# mitochondrial ribosomal protein S6 (MRPS6) in Equus caballus

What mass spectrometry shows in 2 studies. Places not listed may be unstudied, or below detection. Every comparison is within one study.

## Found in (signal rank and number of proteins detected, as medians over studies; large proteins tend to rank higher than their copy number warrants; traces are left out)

- right ventricle [rank 1900 of 4600 (1 study)]
- left ventricle [rank 2000 of 4500 (1 study)]
- left atrium [rank 2000 of 3800 (2 studies, 1800 to 2100)]
- right atrium [rank 2300 of 4800 (1 study)]